CNTN1, Contactin-1 in Homo sapiens (entries 1 to 190 of 381)

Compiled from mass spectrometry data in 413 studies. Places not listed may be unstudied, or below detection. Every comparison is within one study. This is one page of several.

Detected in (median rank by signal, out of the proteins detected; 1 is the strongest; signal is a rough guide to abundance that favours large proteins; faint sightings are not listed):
CA1 region of hippocampus — #33 of 5300 (1 study)
perirhinal cortex — #32 of 4900 (1 study)
premotor cortex — #30 of 3700 (1 study)
hippocampal graft (Homo sapiens with Mus musculus) — #48 of 7600 (1 study)
entorhinal cortex — #41 of 4800 (1 study)
dentate gyrus — #60 of 4900 (1 study)
hippocampus — #65 of 4100 (4 studies, 35 to 190)
cerebellum — #63 of 3700 (5 studies, 32 to 200)
temporal cortex — #80 of 4800 (2 studies, 74 to 86)
spinal cord — #37 of 820 (1 study)
prefrontal cortex — #53 of 1600 (3 studies, 41 to 99)
motor cortex — #75 of 3000 (1 study)
cerebral cortex — #96 of 4600 (6 studies, 51 to 160)
Purkinje cells — #99 of 3400 (1 study)
subplate — #51 of 830 (1 study)
brain — #100 of 3200 (6 studies, 64 to 170)
olfactory bulb — #100 of 3000 (2 studies, 82 to 120)
middle temporal gyrus — #110 of 3200 (1 study)
dorsolateral prefrontal cortex — #100 of 2800 (1 study)
frontal cortex — #120 of 3500 (6 studies, 66 to 260)
substantia nigra — #110 of 3200 (4 studies, 71 to 330)
sensorimotor cortex — #120 of 3200 (1 study)
white matter — #98 of 2000 (6 studies, 38 to 220)
cerebellar white matter — #69 of 890 (1 study)
cortical organoids — #160 of 4900 (4 studies, 49 to 1000)
cerebrospinal fluid — #64 of 680 (34 studies, middle half 46 to 93)
brainstem — #170 of 4000 (1 study)
iPSC-derived neurons — #230 of 6900 (5 studies, 120 to 3600)
medulloblastoma tumor — #270 of 8300 (1 study)
amygdala — #130 of 1700 (1 study)
cerebellar cortex — #100 of 1100 (2 studies, 93 to 110)
midbrain organoids — #200 of 4400 (2 studies, 170 to 240)
temporal lobe — #210 of 3800 (1 study)
occipital cortex — #220 of 3800 (1 study)
parietal cortex — #220 of 3700 (1 study)
striatum — #110 of 840 (1 study)
A549-hACE2 cells — #320 of 6700 (1 study)
medulla oblongata — #230 of 2900 (1 study)
A549-hACE2 cells (Homo sapiens with Severe acute respiratory syndrome coronavirus 2) — #390 of 6700 (1 study)
SK-N-BE(2) cells — #430 of 6600 (2 studies, 250 to 600)
A549 cells (Homo sapiens with Simian adenovirus Y25 with Severe acute respiratory syndrome coronavirus 2) — #420 of 6400 (1 study)
iris — #280 of 2800 (1 study)
SK-N-BE(2) cells (Homo sapiens with Human alphaherpesvirus 3) — #420 of 5600 (1 study)
brain parenchyma — #140 of 570 (1 study)
vitreous humor — #170 of 600 (4 studies, 81 to 320)
TT cells — #650 of 8100 (1 study)
aqueous humor — #200 of 740 (6 studies, 100 to 340)
retinal pigment epithelium — #700 of 7100 (1 study)
medulloblastoma — #770 of 7700 (2 studies, 260 to 1300)
induced neurons — #680 of 5900 (5 studies, 280 to 1400)
high-grade glioma — #540 of 3500 (2 studies, 400 to 680)
craniopharyngioma — #570 of 3600 (1 study)
glioblastoma tumor — #540 of 3100 (1 study)
urine — #320 of 1100 (11 studies, middle half 280 to 410)
glioblastoma — #600 of 3600 (5 studies, 160 to 5600)
brain capillary — #200 of 390 (1 study)
cerebral arteries — #220 of 430 (1 study)
retina — #680 of 4100 (2 studies, 490 to 870)
A549 cells (Homo sapiens with Influenza B virus) — #830 of 5300 (1 study)
cerebral organoids — #880 of 5700 (8 studies, middle half 680 to 1500)
blood plasma — #330 of 670 (9 studies, middle half 300 to 380)
dorsal subventricular zone — #360 of 770 (1 study)
A549 cells (Homo sapiens with Severe acute respiratory syndrome coronavirus 2) — #840 of 4100 (4 studies, 580 to 1500)
A549 cells — #1000 of 6300 (27 studies, middle half 660 to 1600)
KCNR cells — #1400 of 8700 (1 study)
D283 Med cells — #1500 of 9600 (1 study)
A549 cells (Homo sapiens with Influenza A virus) — #1300 of 7100 (4 studies, 590 to 2600)
BE(2)-C cells — #1200 of 5400 (2 studies, 1100 to 1300)
bronchoalveolar lavage fluid — #700 of 1800 (3 studies, 460 to 1100)
iPSC-derived dopaminergic neurons — #1600 of 8800 (1 study)
iPSC-derived retinal pigment epithelium — #1500 of 7600 (1 study)
meninges — #880 of 2800 (2 studies, 64 to 1700)
pluripotent stem cell-derived neurons — #1100 of 4100 (1 study)
cortical plate — #900 of 2600 (1 study)
paraganglioma — #1000 of 3500 (1 study)
trigeminal ganglion — #860 of 2300 (1 study)
iPSC-derived midbrain dopaminergic neurons — #1500 of 6800 (2 studies, 440 to 2500)
iPSC-derived neural cells — #1600 of 8300 (1 study)
amniotic fluid — #800 of 1700 (2 studies)
infrarenal aorta — #990 of 2300 (1 study)
uterosacral ligament — #610 of 870 (1 study)
KYSE-270 cells — #1900 of 8300 (1 study)
SH-SY5Y cells — #1800 of 7300 (12 studies, middle half 1100 to 2200)
A549 cells (Homo sapiens with Human adenovirus C serotype 5) — #1600 of 5600 (1 study)
Ewing sarcoma cells — #1900 of 7300 (1 study)
urinary bladder — #1500 of 4600 (1 study)
NBL-S cells — #1400 of 3900 (1 study)
A549-ACE2 cells — #1700 of 6000 (2 studies, 670 to 2800)
iPSC-derived neuronal cells — #2000 of 7600 (1 study)
SK-N-BE(2)-C cells — #1600 of 4700 (1 study)
epidermis — #1200 of 2600 (1 study)
iPSC-derived cortical neurons — #1800 of 5500 (2 studies, 73 to 3500)
appendix — #1100 of 2000 (1 study)
nasal mucosa — #1500 of 4000 (1 study)
A549-ACE2 cells (Homo sapiens with Severe acute respiratory syndrome coronavirus 2) — #1900 of 6000 (2 studies, 880 to 3000)
pancreatic neuroendocrine neoplasm — #2100 of 7000 (1 study)
breast — #2100 of 7300 (1 study)
HD-MB03 cells — #1700 of 4300 (2 studies, 1300 to 2100)
frontal lobe — #1400 of 3000 (1 study)
N/TERT-1 keratinocytes — #2200 of 6900 (1 study)
pancreatic islets — #2300 of 6900 (1 study)
NB1 cells — #2500 of 8300 (2 studies, 490 to 4600)
thoracic aorta — #2300 of 6800 (1 study)
CD4+CCR6+ T cells — #2000 of 5000 (1 study)
temporal artery — #1900 of 4200 (1 study)
prostate — #1500 of 2500 (1 study)
olfactory mucosa — #1800 of 3300 (1 study)
right atrium — #2300 of 5300 (1 study)
SCaBER cells — #2300 of 5400 (1 study)
SK-N-SH cells — #1900 of 3300 (1 study)
left atrium — #2400 of 5300 (1 study)
NLF cells — #2000 of 3600 (1 study)
adrenal medulla — #1700 of 2400 (1 study)
telencephalic organoids — #2600 of 5900 (1 study)
HaCaT cells (Homo sapiens with Human alphaherpesvirus 1) — #2600 of 5800 (1 study)
MAST109 cells — #3200 of 8700 (1 study)
neuroblastoma cells — #2100 of 3800 (1 study)
pancreatic duct-like organoids — #2300 of 4200 (1 study)
urothelial cells (Homo sapiens with BK polyomavirus) — #3200 of 7500 (1 study)
urothelial cells — #3200 of 7500 (1 study)
choroid plexus organoids — #3000 of 6300 (1 study)
skin — #2600 of 4500 (4 studies, 1400 to 3400)
kidney tubules — #2700 of 5000 (1 study)
A549-ACE2 cells (Homo sapiens with Severe acute respiratory syndrome-related coronavirus) — #3000 of 5700 (1 study)
JJN-3 cells — #3600 of 8400 (1 study)
placenta barrier model — #3300 of 7000 (1 study)
kidney — #3200 of 6400 (1 study)
Mast97 cells — #3800 of 8700 (1 study)
brain organoids (Homo sapiens with Oropouche virus) — #2900 of 5200 (1 study)
pheochromocytoma cells — #2500 of 3600 (1 study)
PEO1 cells — #3300 of 6300 (1 study)
pancreas — #3300 of 6400 (1 study)
occipital artery — #2900 of 4200 (1 study)
embryoid bodies — #4300 of 9500 (1 study)
adrenal gland — #3700 of 6900 (2 studies, 3200 to 4300)
Flp-In T-REx 293 cells — #4100 of 8300 (1 study)
liver — #3100 of 4800 (2 studies, 1600 to 4700)
skeletal muscle — #3200 of 5100 (1 study)
skull — #3300 of 5100 (1 study)
kidney cortex — #3600 of 6200 (1 study)
lung — #4600 of 9800 (2 studies, 2800 to 6300)
induced pluripotent stem cells — #4600 of 9600 (3 studies, 2900 to 6200)
bile duct — #3200 of 4600 (1 study)
HEK293 cells — #4000 of 7200 (7 studies, 1100 to 5600)
tonsil — #3400 of 5000 (1 study)
peripheral blood leukemia cells — #3600 of 5500 (1 study)
HEK293T cells — #4400 of 8100 (5 studies, 3800 to 5500)
HaCaT cells — #4500 of 8400 (3 studies, 2500 to 4700)
kidney tubulointerstitium — #4100 of 6800 (1 study)
SW620 cells — #4500 of 7900 (1 study)
MCF7 cells — #4200 of 6400 (1 study)
prostate cancer cells — #4900 of 8400 (2 studies, 3500 to 6200)
THP-1 cells — #4500 of 7100 (1 study)
MEL202 R625G-DEG cells — #4900 of 7900 (1 study)
pancreatic tumor — #5000 of 8200 (2 studies, 4200 to 5700)
iPSC-derived cardiomyocytes — #5100 of 8500 (2 studies, 3100 to 7100)
NCI-H660 cells — #5400 of 9500 (1 study)
Flp-In 293 cells — #4900 of 7700 (1 study)
cardiac organoids — #4600 of 6600 (1 study)
T-REx-293 cells — #5400 of 8900 (1 study)
HEK293 Flp-In cells — #5400 of 8400 (1 study)
head and neck squamous cell carcinoma tumor — #5900 of 9200 (1 study)

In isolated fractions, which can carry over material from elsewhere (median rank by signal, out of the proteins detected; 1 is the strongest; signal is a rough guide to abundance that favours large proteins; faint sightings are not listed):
angular gyrus, Sarkosyl-soluble fraction — #9 of 4000 (1 study)
SH-SY5Y cells, cell surface — #13 of 2300 (1 study)
angular gyrus, sarkosyl-insoluble fraction — #30 of 7500 (1 study)
white matter, extracellular vesicles — #26 of 3500 (1 study)
cerebral cortex, synaptoneurosomes — #49 of 5400 (1 study)
Brodmann area 39 cortex, sarkosyl-insoluble fraction — #25 of 1200 (1 study)
plasma cells, cell surface — #44 of 3500 (1 study)
prefrontal cortex, large extracellular vesicles — #28 of 1100 (1 study)
neuroblastoma xenograft, plasma membrane — #57 of 4300 (1 study)
cerebrospinal fluid, bead-enriched fraction — #27 of 880 (1 study)
brain white matter, myelin — #67 of 4600 (1 study)
hippocampus, RIPA buffer extract — #68 of 4200 (1 study)
NCI-H2081 cells, culture medium — #42 of 1400 (1 study)
spinal cord, synaptoneurosomes — #97 of 5500 (1 study)
myeloma cell lines, cell surface — #39 of 850 (1 study)
brain, extracellular vesicles — #68 of 2400 (2 studies, 41 to 94)
A549 cells, early endosomes (Homo sapiens with Influenza A virus) — #120 of 7400 (1 study)
cerebrospinal fluid, depleted of abundant proteins — #46 of 730 (4 studies, 24 to 57)
A549 cells, late endosomes (Homo sapiens with Influenza A virus) — #150 of 7200 (1 study)
frontal cortex, aggregate-depleted supernatant — #72 of 1500 (1 study)
cingulate gyrus, sarkosyl-insoluble fraction — #61 of 1100 (1 study)
frontal cortex, extracellular matrix — #59 of 900 (1 study)
L363 cells, cell surface — #110 of 3000 (1 study)
prefrontal cortex, small extracellular vesicles — #49 of 510 (1 study)
cerebrospinal fluid, extracellular vesicles — #81 of 1300 (1 study)
middle frontal gyrus, membranes — #99 of 1700 (1 study)
retina, RIPA buffer extract — #170 of 4600 (1 study)
brain microvascular endothelial cells, extracellular vesicles — #100 of 1500 (1 study)